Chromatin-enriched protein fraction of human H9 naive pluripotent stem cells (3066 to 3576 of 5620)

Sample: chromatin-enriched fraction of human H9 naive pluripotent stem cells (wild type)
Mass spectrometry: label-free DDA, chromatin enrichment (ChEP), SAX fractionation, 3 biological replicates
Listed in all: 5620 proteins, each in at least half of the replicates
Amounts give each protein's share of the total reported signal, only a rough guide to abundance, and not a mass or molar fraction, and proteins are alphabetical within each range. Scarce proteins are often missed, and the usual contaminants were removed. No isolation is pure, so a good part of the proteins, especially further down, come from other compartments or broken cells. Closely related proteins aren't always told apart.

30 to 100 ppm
ACOT1/ACOT2 (Acyl-coenzyme A thioesterase 1); ADD3 (Gamma-adducin); AGO1 (Protein argonaute-1); AHCYL1 (S-adenosylhomocysteine hydrolase-like protein 1); AHCYL2 (Adenosylhomocysteinase 3); AKTIP (AKT-interacting protein); ALDH16A1 (Aldehyde dehydrogenase family 16 member A1); ANAPC16 (Anaphase-promoting complex subunit 16); AP2S1 (AP-2 complex subunit sigma); APIP (Methylthioribulose-1-phosphate dehydratase); ARFGEF2 (Brefeldin A-inhibited guanine nucleotide-exchange protein 2); ARHGAP5 (Rho GTPase-activating protein 5); ARHGEF18 (Rho guanine nucleotide exchange factor 18); ARMC8 (Armadillo repeat-containing protein 8); ARVCF (Armadillo repeat gene deletes in velocardiofacial syndrome); ASMTL (Probable bifunctional dTTP/UTP pyrophosphatase/methyltransferase protein); ATP6V1B1 (V-type proton ATPase subunit B, kidney isoform); ATP6V1D (V-type proton ATPase subunit D); BRCA1 (Breast cancer type 1 susceptibility protein); BRMS1L (Breast cancer metastasis-suppressor 1-like protein); BRPF1 (Peregrin).
CAMK2G/CAMK2B (Calcium/calmodulin-dependent protein kinase type II subunit gamma); CCDC25 (Coiled-coil domain-containing protein 25); CENPK (Centromere protein K); CEP43 (Centrosomal protein 43); CETN3 (Centrin-3); CHADL (Chondroadherin-like protein); CHD8 (Chromodomain-helicase-DNA-binding protein 8); CLTB (Clathrin light chain B); CNNM3 (Metal transporter CNNM3); COMMD10 (COMM domain-containing protein 10); COMMD2 (COMM domain-containing protein 2); COPS7A (COP9 signalosome complex subunit 7a); CORO1A (Coronin-1A); CORO2A (Coronin-2A); CRYZ (Quinone oxidoreductase); CSNK1D (Casein kinase I isoform delta); CTPS2 (CTP synthase 2); CTTNBP2NL (CTTNBP2 N-terminal-like protein); CXXC1 (CXXC-type zinc finger protein 1); DAD1 (Dolichyl-diphosphooligosaccharide--protein glycosyltransferase subunit DAD1); DAPK3 (Death-associated protein kinase 3).
DCP1A (mRNA-decapping enzyme 1A); DCTPP1 (dCTP pyrophosphatase 1); DEF6 (Differentially expressed in FDCP 6 homolog); DIP2B (Disco-interacting protein 2 homolog B); DLGAP4 (Disks large-associated protein 4); DNAJC10 (DnaJ homolog subfamily C member 10); DND1 (Dead end protein homolog 1); DSC2 (Desmocollin-2); DSN1 (Kinetochore-associated protein DSN1 homolog); DUSP12 (Dual specificity protein phosphatase 12); ECI2 (Enoyl-CoA delta isomerase 2); EIF1B (Eukaryotic translation initiation factor 1b); EIF4ENIF1 (Eukaryotic translation initiation factor 4E transporter); EPCAM (Epithelial cell adhesion molecule); EXOC6B (Exocyst complex component 6B); EXOC8 (Exocyst complex component 8); FASTKD5 (FAST kinase domain-containing protein 5, mitochondrial); FKBP8 (Peptidyl-prolyl cis-trans isomerase FKBP8); FOXRED1 (FAD-dependent oxidoreductase domain-containing protein 1); FXR2 (RNA-binding protein FXR2); GCFC2 (Intron Large complex component GCFC2).
GSE1 (Genetic suppressor element 1); GSR (Glutathione reductase, mitochondrial); HAUS5 (HAUS augmin-like complex subunit 5); HSD17B11 (Estradiol 17-beta-dehydrogenase 11); IDH3G (Isocitrate dehydrogenase [NAD] subunit gamma, mitochondrial); IDI1 (Isopentenyl-diphosphate Delta-isomerase 1); IMPA1 (Inositol monophosphatase 1); INPP5B (Type II inositol 1,4,5-trisphosphate 5-phosphatase); INTS12 (Integrator complex subunit 12); INTS5 (Integrator complex subunit 5); IQSEC1 (IQ motif and SEC7 domain-containing protein 1); ISOC1 (Isochorismatase domain-containing protein 1); KANSL1 (KAT8 regulatory NSL complex subunit 1); KLRG2 (Killer cell lectin-like receptor subfamily G member 2); KMT2B (Histone-lysine N-methyltransferase 2B); LARP7 (La-related protein 7); LENG8 (Leukocyte receptor cluster member 8); LGALS1 (Galectin-1); LLPH (Protein LLP homolog); LSM6 (U6 snRNA-associated Sm-like protein LSm6); LSM7 (U6 snRNA-associated Sm-like protein LSm7).
LSS (Lanosterol synthase); MAP2K7 (Dual specificity mitogen-activated protein kinase kinase 7); MAZ (MAZ protein); MBD1 (Methyl-CpG-binding domain protein 1); MECP2 (Methyl-CpG-binding protein 2); MED18 (Mediator of RNA polymerase II transcription subunit 18); MED22 (Mediator of RNA polymerase II transcription subunit 22); MED8 (Mediator of RNA polymerase II transcription subunit 8); METAP2 (Methionine aminopeptidase 2); MIA3 (Transport and Golgi organization protein 1 homolog); MIOS (GATOR2 complex protein MIOS); MLST8 (Target of rapamycin complex subunit LST8); MOSPD2 (Motile sperm domain-containing protein 2); MRPL12 (Large ribosomal subunit protein bL12m); MRPS22 (Small ribosomal subunit protein mS22); MVD (Diphosphomevalonate decarboxylase); MYO9B (Unconventional myosin-IXb); NAA50 (N-alpha-acetyltransferase 50); NADK (NAD kinase); NAPG (Gamma-soluble NSF attachment protein); NDC80 (Kinetochore protein NDC80 homolog).
NDOR1 (NADPH-dependent diflavin oxidoreductase 1); NDUFA10 (NADH dehydrogenase [ubiquinone] 1 alpha subcomplex subunit 10, mitochondrial); NDUFA5 (NADH dehydrogenase [ubiquinone] 1 alpha subcomplex subunit 5); NDUFV1 (NADH dehydrogenase [ubiquinone] flavoprotein 1, mitochondrial); NEDD1 (Protein NEDD1); NEPRO (Nucleolus and neural progenitor protein); NFYC (Nuclear transcription factor Y subunit gamma); NOL12 (Nucleolar protein 12); NT5C (5'(3')-deoxyribonucleotidase, cytosolic type); NUDT5 (ADP-sugar pyrophosphatase); NUFIP2 (FMR1-interacting protein NUFIP2); ODR4 (Protein odr-4 homolog); OGFR (Opioid growth factor receptor); PANK4 (4'-phosphopantetheine phosphatase); PARD6B (Partitioning defective 6 homolog beta); PC (Pyruvate carboxylase, mitochondrial); PDCD2 (Programmed cell death protein 2); PDZD11 (PDZ domain-containing protein 11); PIGK (GPI-anchor transamidase); PITPNA (Phosphatidylinositol transfer protein alpha isoform); PLOD1 (Procollagen-lysine,2-oxoglutarate 5-dioxygenase 1).
PML (Protein PML); PMPCB (Mitochondrial-processing peptidase subunit beta); POLR3E (DNA-directed RNA polymerase III subunit RPC5); PPCS (Phosphopantothenate--cysteine ligase); PPFIA1 (Liprin-alpha-1); PPME1 (Protein phosphatase methylesterase 1); PPP1R21 (Protein phosphatase 1 regulatory subunit 21); PPP2R1B (Serine/threonine-protein phosphatase 2A 65 kDa regulatory subunit A beta isoform); PRCC (Proline-rich protein PRCC); PROSER1 (Proline and serine-rich protein 1); PRPF39 (Pre-mRNA-processing factor 39); PSAP (Prosaposin); Q86T04 (Full-length cDNA clone CS0DJ014YO21 of T cells (Jurkat cell line) of Homo sapiens (human)); RBFOX2/RBFOX1 (RNA binding protein fox-1 homolog 2); RBM15B (Putative RNA-binding protein 15B); RBM6 (RNA-binding protein 6); RDH11 (Retinol dehydrogenase 11); RIC8A (Chaperone Ric-8A); RIOK2 (Serine/threonine-protein kinase RIO2); RNF126 (E3 ubiquitin-protein ligase RNF126); RNF138 (E3 ubiquitin-protein ligase RNF138).
RPL21 (Large ribosomal subunit protein eL21); RPUSD2 (Pseudouridylate synthase RPUSD2); RSBN1L (Lysine-specific demethylase RSBN1L); SALL2 (Sal-like protein 2); SAMD4B (Protein Smaug homolog 2); SBF1 (Myotubularin-related protein 5); SCAMP1 (Secretory carrier-associated membrane protein 1); SCML2 (Sex comb on midleg-like protein 2); SELENOO (Protein adenylyltransferase SelO, mitochondrial); SETD3 (Actin-histidine N-methyltransferase); SFMBT1 (Scm-like with four MBT domains protein 1); SHROOM2 (Protein Shroom2); SLC1A5 (Neutral amino acid transporter B(0)); SLC2A3/SLC2A14 (Solute carrier family 2, facilitated glucose transporter member 3); SLC4A7 (Sodium bicarbonate cotransporter 3); SMARCA1 (SWI/SNF-related matrix-associated actin-dependent regulator of chromatin subfamily A member 1); SORBS3 (Vinexin); SPTLC2 (Serine palmitoyltransferase 2); SQLE (Squalene monooxygenase); SRCAP (Helicase SRCAP); SRFBP1 (Serum response factor-binding protein 1).
STAG1 (Cohesin subunit SA-1); STAU2 (Double-stranded RNA-binding protein Staufen homolog 2); STK4 (Serine/threonine-protein kinase 4); STRN4 (Striatin-4); STX16 (Syntaxin-16); SUDS3 (Sin3 histone deacetylase corepressor complex component SDS3); SUPT4H1 (Transcription elongation factor SPT4); SURF6 (Surfeit locus protein 6); TAF1 (Transcription initiation factor TFIID subunit 1); TAF5 (Transcription initiation factor TFIID subunit 5); TAX1BP1 (Tax1-binding protein 1); TBC1D13 (TBC1 domain family member 13); TBC1D15 (TBC1 domain family member 15); TBK1 (Serine/threonine-protein kinase TBK1); TERF2 (Telomeric repeat-binding factor 2); TFDP1 (Transcription factor Dp-1); TMEM43 (Transmembrane protein 43); TMEM87A (Transmembrane protein 87A); TMSB4X (Thymosin beta-4); TMX2 (Thioredoxin-related transmembrane protein 2); TPRKB (EKC/KEOPS complex subunit TPRKB).
TRAPPC11 (Trafficking protein particle complex subunit 11); TRAPPC6B (Trafficking protein particle complex subunit 6B); TRIM65 (E3 ubiquitin-protein ligase TRIM65); TRIM75 (Tripartite motif-containing protein 75); TRIML2 (Probable E3 ubiquitin-protein ligase TRIML2); TSNAX (Translin-associated protein X); TTC4 (Tetratricopeptide repeat protein 4); TTF2 (Transcription termination factor 2); UAP1 (UDP-N-acetylhexosamine pyrophosphorylase); UBA5 (Ubiquitin-like modifier-activating enzyme 5); UNC13B (Protein unc-13 homolog B); USP4 (Ubiquitin carboxyl-terminal hydrolase 4); USP8 (Ubiquitin carboxyl-terminal hydrolase 8); UTP23 (rRNA-processing protein UTP23 homolog); WDR48 (WD repeat-containing protein 48); WIPF2 (WAS/WASL-interacting protein family member 2); XPNPEP1 (Xaa-Pro aminopeptidase 1); XPO6 (Exportin-6); ZNF131 (Zinc finger protein 131).

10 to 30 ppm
AARS2 (Alanine--tRNA ligase, mitochondrial); ABI2 (Abl interactor 2); ABRAXAS1 (BRCA1-A complex subunit Abraxas 1); ACTR6 (Actin-related protein 6); ADK (Adenosine kinase); ADNP2 (Activity-dependent neuroprotector homeobox protein 2); AFG2B (ATPase family gene 2 protein homolog B); AGTPBP1 (Cytosolic carboxypeptidase 1).
AKAP10 (A-kinase anchor protein 10, mitochondrial); AKT2 (RAC-beta serine/threonine-protein kinase); ALG2 (Alpha-1,3/1,6-mannosyltransferase ALG2); AMBRA1 (Activating molecule in BECN1-regulated autophagy protein 1); ANAPC2 (Anaphase-promoting complex subunit 2); APOBEC3C (DNA dC->dU-editing enzyme APOBEC-3C); ARHGAP12 (Rho GTPase-activating protein 12); ARID2 (AT-rich interactive domain-containing protein 2).
ARPC5L (Actin-related protein 2/3 complex subunit 5-like protein); ATAD2B (ATPase family AAA domain-containing protein 2B); ATF1 (Cyclic AMP-dependent transcription factor ATF-1); ATP5PF (ATP synthase peripheral stalk subunit F6, mitochondrial); ATR (Serine/threonine-protein kinase ATR); ATXN2 (Ataxin-2); AVL9 (Late secretory pathway protein AVL9 homolog); BAG4 (BAG family molecular chaperone regulator 4).
BBX (HMG box transcription factor BBX); BECN1 (Beclin-1); BLMH (Bleomycin hydrolase); BPNT1 (3'(2'),5'-bisphosphate nucleotidase 1); BRCC3 (Lys-63-specific deubiquitinase BRCC36); BRD7 (Bromodomain-containing protein 7); BUB1B (Mitotic checkpoint serine/threonine-protein kinase BUB1 beta); BUD23 (18S rRNA (guanine-N(7))-methyltransferase).
C1orf122 (Uncharacterized protein C1orf122); CALB1 (Calbindin); CAMSAP3 (Calmodulin-regulated spectrin-associated protein 3); CASP10 (Caspase-10); CBL (E3 ubiquitin-protein ligase CBL); CCDC50 (Coiled-coil domain-containing protein 50); CCDC93 (Coiled-coil domain-containing protein 93); CD81 (CD81 antigen).
CDC26 (Anaphase-promoting complex subunit CDC26); CDCA8 (Borealin); CEP250 (Centrosome-associated protein CEP250); CEP97 (Centrosomal protein of 97 kDa); CFAP36 (Cilia- and flagella-associated protein 36); CHEK1 (Serine/threonine-protein kinase Chk1); CHMP4B (Charged multivesicular body protein 4b); CLCC1 (Chloride channel CLIC-like protein 1).
CLEC16A (Protein CLEC16A); CLNS1A (Methylosome subunit pICln); CLP1 (Polyribonucleotide 5'-hydroxyl-kinase Clp1); CLPTM1L (Lipid scramblase CLPTM1L); CNP (2',3'-cyclic-nucleotide 3'-phosphodiesterase); COA7 (Cytochrome c oxidase assembly factor 7); CPPED1 (Serine/threonine-protein phosphatase CPPED1); CSRP2 (Cysteine and glycine-rich protein 2).
CSTF2T (Cleavage stimulation factor subunit 2 tau variant); DAB2 (Disabled homolog 2); DDX11L8 (Putative ATP-dependent DNA helicase DDX11-like protein 8); DENND10/DENND10P1 (DENN domain-containing protein 10); DGCR8 (Microprocessor complex subunit DGCR8); DHCR7 (7-dehydrocholesterol reductase); DHTKD1 (2-oxoadipate dehydrogenase complex component E1); DIAPH2 (Protein diaphanous homolog 2).
DMD (Dystrophin); DNA2 (DNA replication ATP-dependent helicase/nuclease DNA2); DOCK9 (Dedicator of cytokinesis protein 9); DPH6 (Diphthine--ammonia ligase); DPP9 (Dipeptidyl peptidase 9); DROSHA (Ribonuclease 3); DST (Dystonin); DUS1L (tRNA-dihydrouridine(16/17) synthase [NAD(P)(+)]-like).
DUS3L (tRNA-dihydrouridine(47) synthase [NAD(P)(+)]-like); DYNLRB1 (Dynein light chain roadblock-type 1); E2F4 (Transcription factor E2F4); EARS2 (Nondiscriminating glutamyl-tRNA synthetase EARS2, mitochondrial); EBP (3-beta-hydroxysteroid-Delta(8),Delta(7)-isomerase); ECD (Protein ecdysoneless homolog); ECT2 (Protein ECT2); EEF1E1 (Eukaryotic translation elongation factor 1 epsilon-1).
EFL1 (Elongation factor-like GTPase 1); EIF1AD (Probable RNA-binding protein EIF1AD); EIF4A2 (Eukaryotic initiation factor 4A-II); EIF4B (Eukaryotic translation initiation factor 4B); ELF3 (ETS-related transcription factor Elf-3); ELP2 (Elongator complex protein 2); EMSY (BRCA2-interacting transcriptional repressor EMSY); EP400 (E1A-binding protein p400).
EPN2 (Epsin-2); ERCC1 (DNA excision repair protein ERCC-1); ERCC4 (DNA repair endonuclease XPF); ESS2 (Splicing factor ESS-2 homolog); FAM114A2 (Protein FAM114A2); FBRSL1 (Fibrosin-1-like protein); FBXL15 (F-box/LRR-repeat protein 15); FBXO11 (F-box only protein 11).
FHIP2A (FHF complex subunit HOOK interacting protein 2A); FHIP2B (FHF complex subunit HOOK-interacting protein 2B); FKBP11 (Peptidyl-prolyl cis-trans isomerase FKBP11); FLOT2 (Flotillin-2); FN3KRP (Ketosamine-3-kinase); FNDC3B (Fibronectin type III domain-containing protein 3B); GAB1 (GRB2-associated-binding protein 1); GALE (UDP-glucose 4-epimerase).
GAS7 (Growth arrest-specific protein 7); GCLC (Glutamate--cysteine ligase catalytic subunit); GIGYF1 (GRB10-interacting GYF protein 1); GJA1 (Gap junction alpha-1 protein); GLS (Glutaminase kidney isoform, mitochondrial); GMEB2 (Glucocorticoid modulatory element-binding protein 2); GNAQ (Guanine nucleotide-binding protein G(q) subunit alpha); GNAS (Guanine nucleotide-binding protein G(s) subunit alpha isoforms XLas).
GOLGA5 (Golgin subfamily A member 5); GOSR2 (Golgi SNAP receptor complex member 2); GPN1 (GPN-loop GTPase 1); GSTCD (Glutathione S-transferase C-terminal domain-containing protein); GTF3C6 (General transcription factor 3C polypeptide 6); HADHB (Trifunctional enzyme subunit beta, mitochondrial); HAUS2 (HAUS augmin-like complex subunit 2); HAUS6 (HAUS augmin-like complex subunit 6).
HAUS8 (HAUS augmin-like complex subunit 8); HDAC3 (Histone deacetylase 3); HDHD2 (Haloacid dehalogenase-like hydrolase domain-containing protein 2); HEXIM1 (Protein HEXIM1); HIC2 (Hypermethylated in cancer 2 protein); HMMR (Hyaluronan mediated motility receptor); HOMER1 (Homer protein homolog 1); HPRT1 (Hypoxanthine-guanine phosphoribosyltransferase).
HSD17B7 (3-keto-steroid reductase/17-beta-hydroxysteroid dehydrogenase 7); HYCC1 (Hyccin); IDH3A (Isocitrate dehydrogenase [NAD] subunit alpha, mitochondrial); ILRUN (Protein ILRUN); INCENP (Inner centromere protein); ING5 (Inhibitor of growth protein 5); INO80C (INO80 complex subunit C); INPPL1 (Phosphatidylinositol 3,4,5-trisphosphate 5-phosphatase 2).
ISYNA1 (Inositol-3-phosphate synthase 1); KANSL3 (KAT8 regulatory NSL complex subunit 3); KAT8 (Histone acetyltransferase KAT8); KDM2A (Lysine-specific demethylase 2A); KDM4C (Lysine-specific demethylase 4C); KIF1B (Kinesin-like protein KIF1B); L3MBTL2 (Lethal(3)malignant brain tumor-like protein 2); LAMA5 (Laminin subunit alpha-5).
LAMTOR1 (Ragulator complex protein LAMTOR1); LARP1B (La-related protein 1B); LIMD1 (LIM domain-containing protein 1); LIN7C (Protein lin-7 homolog C); LONP2 (Lon protease homolog 2, peroxisomal); M6PR (Cation-dependent mannose-6-phosphate receptor); MAGT1 (Dolichyl-diphosphooligosaccharide--protein glycosyltransferase subunit MAGT1); MAP3K4 (Mitogen-activated protein kinase kinase kinase 4).
MAPRE2 (Microtubule-associated protein RP/EB family member 2); MAU2 (MAU2 chromatid cohesion factor homolog); MCM10 (Protein MCM10 homolog); MCM3AP (Germinal-center associated nuclear protein); MCRS1 (Microspherule protein 1); MIA2 (Melanoma inhibitory activity protein 2); MIS18A (Protein Mis18-alpha); MIS18BP1 (Mis18-binding protein 1).
MOB2 (MOB kinase activator 2); MRPL10 (Large ribosomal subunit protein uL10m); MRPL16 (Large ribosomal subunit protein uL16m); MRPL28 (Large ribosomal subunit protein bL28m); MRPL46 (Large ribosomal subunit protein mL46); MRPS27 (Small ribosomal subunit protein mS27); MRPS9 (Small ribosomal subunit protein uS9m); MVB12A (Multivesicular body subunit 12A).
NAA16 (N-alpha-acetyltransferase 16, NatA auxiliary subunit); NAA35 (N-alpha-acetyltransferase 35, NatC auxiliary subunit); NANP (N-acylneuraminate-9-phosphatase); NCDN (Neurochondrin); NCKIPSD (NCK-interacting protein with SH3 domain); NDUFA6 (NADH dehydrogenase [ubiquinone] 1 alpha subcomplex subunit 6); NDUFV2 (NADH dehydrogenase [ubiquinone] flavoprotein 2, mitochondrial); NECAP1 (Adaptin ear-binding coat-associated protein 1).
NEK1 (Serine/threonine-protein kinase Nek1); NEK9 (Serine/threonine-protein kinase Nek9); NES (Nestin); NF1 (Neurofibromin); NGEF (Ephexin-1); NIBAN2 (Protein Niban 2); NIPSNAP1 (Protein NipSnap homolog 1); NOCT (Nocturnin).
NR2C2AP (Nuclear receptor 2C2-associated protein); NRF1 (Nuclear respiratory factor 1); NTHL1 (Endonuclease III-like protein 1); NUBP1 (Cytosolic Fe-S cluster assembly factor NUBP1); OARD1 (ADP-ribose glycohydrolase OARD1); OSBPL10 (Oxysterol-binding protein-related protein 10); OSBPL9 (Oxysterol-binding protein-related protein 9); OTUD6B (Deubiquitinase OTUD6B).
P4HA2 (Prolyl 4-hydroxylase subunit alpha-2); PAK1 (Serine/threonine-protein kinase PAK 1); PARVA (Alpha-parvin); PCIF1 (mRNA (2'-O-methyladenosine-N(6)-)-methyltransferase); PDE6D (Retinal rod rhodopsin-sensitive cGMP 3',5'-cyclic phosphodiesterase subunit delta); PEG3 (Paternally-expressed gene 3 protein); PEX14 (Peroxisomal membrane protein PEX14); PEX6 (Peroxisomal ATPase PEX6).
PFKFB2 (6-phosphofructo-2-kinase/fructose-2,6-bisphosphatase 2); PHF8 (Histone lysine demethylase PHF8); PHRF1 (PHD and RING finger domain-containing protein 1); PHYH (Phytanoyl-CoA dioxygenase, peroxisomal); PI4K2A (Phosphatidylinositol 4-kinase type 2-alpha); PIGS (GPI-anchor transamidase component PIGS); PIGT (GPI-anchor transamidase component PIGT); PLXNB2 (Plexin-B2).
PNP (Purine nucleoside phosphorylase); PNPO (Pyridoxine-5'-phosphate oxidase); POLR2J (DNA-directed RNA polymerase II subunit RPB11-a); POLR2L (DNA-directed RNA polymerases I, II, and III subunit RPABC5); POTEE/POTEI/POTEF/… (POTE ankyrin domain family member E); PPAT (Amidophosphoribosyltransferase); PPP6C (Serine/threonine-protein phosphatase 6 catalytic subunit); PRKAA1 (5'-AMP-activated protein kinase catalytic subunit alpha-1).
PRKAR1A (cAMP-dependent protein kinase type I-alpha regulatory subunit); PRORP (Mitochondrial ribonuclease P catalytic subunit); PRPSAP1 (Phosphoribosyl pyrophosphate synthase-associated protein 1); PTPRT (Receptor-type tyrosine-protein phosphatase T); PUM2 (PUM2 protein); PUS7L (Pseudouridylate synthase PUS7L); PYCR2 (Pyrroline-5-carboxylate reductase 2); PYM1 (Partner of Y14 and mago).
RAB15 (Ras-related protein Rab-15); RAB23 (Ras-related protein Rab-23); RAD23A (UV excision repair protein RAD23 homolog A); RAD51 (DNA repair protein RAD51 homolog 1); RANBP10 (Ran-binding protein 10); RARS2 (Probable arginine--tRNA ligase, mitochondrial); RBM38/RBM24 (RNA-binding protein 38); RBPMS2 (RNA-binding protein with multiple splicing 2).
RFX1 (MHC class II regulatory factor RFX1); RHEB (GTP-binding protein Rheb); RPL32 (Large ribosomal subunit protein eL32); RRN3 (RNA polymerase I-specific transcription initiation factor RRN3); RWDD4 (RWD domain-containing protein 4); SCAMP3 (Secretory carrier-associated membrane protein 3); SEPTIN8 (Septin-8); SETX (Probable helicase senataxin).
SFSWAP (Splicing factor, suppressor of white-apricot homolog); SH2D4A (SH2 domain-containing protein 4A); SLC25A29 (Mitochondrial basic amino acids transporter); SLC25A3 (Solute carrier family 25 member 3); SLC27A3 (Long-chain fatty acid transport protein 3); SLC29A1 (Equilibrative nucleoside transporter 1); SLC4A2 (Anion exchange protein 2); SLC6A6 (Sodium- and chloride-dependent taurine transporter).
SLMAP (Sarcolemmal membrane-associated protein); SMAP1 (Stromal membrane-associated protein 1); SMG8 (Nonsense-mediated mRNA decay factor SMG8); SNX12 (Sorting nexin-12); SOX2 (Transcription factor SOX-2); SPAG5 (Sperm-associated antigen 5); SPC25 (Kinetochore protein Spc25); SPEN (Msx2-interacting protein).
SPINDOC (Spindlin interactor and repressor of chromatin-binding protein); STK11IP (Serine/threonine-protein kinase 11-interacting protein); STK39 (STE20/SPS1-related proline-alanine-rich protein kinase); STXBP1 (Syntaxin-binding protein 1); SUPT3H (Transcription initiation protein SPT3 homolog); SYK (Tyrosine-protein kinase SYK); SYNRG (Synergin gamma); TADA3 (Transcriptional adapter 3).
TAF10 (Transcription initiation factor TFIID subunit 10); TAF2 (Transcription initiation factor TFIID subunit 2); TARBP2 (RISC-loading complex subunit TARBP2); TCF20 (Transcription factor 20); TEPSIN (AP-4 complex accessory subunit Tepsin); THAP11 (THAP domain-containing protein 11); THG1L (Probable tRNA(His) guanylyltransferase); TMEM201 (Transmembrane protein 201).
TOLLIP (Toll-interacting protein); TOP3B (DNA topoisomerase 3-beta-1); TP53RK (EKC/KEOPS complex subunit TP53RK); TRAFD1 (TRAF-type zinc finger domain-containing protein 1); TRAPPC3 (Trafficking protein particle complex subunit 3); TRMT10C (tRNA methyltransferase 10 homolog C); TRMT11 (tRNA (guanine(10)-N(2))-methyltransferase TRMT11); TRUB1 (Pseudouridylate synthase TRUB1).
TTC9C (Tetratricopeptide repeat protein 9C); TTF1 (Transcription termination factor 1); TUBGCP3 (Gamma-tubulin complex component 3); UBLCP1 (Ubiquitin-like domain-containing CTD phosphatase 1); UBXN6 (UBX domain-containing protein 6); UCK2 (Uridine-cytidine kinase 2); USP24 (Ubiquitin carboxyl-terminal hydrolase 24); VAMP7 (Vesicle-associated membrane protein 7).
VIPAS39 (Spermatogenesis-defective protein 39 homolog); VPS37A (Vacuolar protein sorting-associated protein 37A); WAC (WW domain-containing adapter protein with coiled-coil); WDR26 (WD repeat-containing protein 26); WDR81 (WD repeat-containing protein 81); WDR89 (WD repeat-containing protein 89); WEE1 (Wee1-like protein kinase); WIZ (Protein Wiz).
WRNIP1 (ATPase WRNIP1); YTHDC1 (YTH domain-containing protein 1); ZC3H7B (Zinc finger CCCH domain-containing protein 7B); ZFYVE16 (Zinc finger FYVE domain-containing protein 16); ZNF268 (Zinc finger protein 268); ZNF732/ZNF679/ZNF519 (Zinc finger protein 732); ZSCAN10 (Zinc finger and SCAN domain-containing protein 10).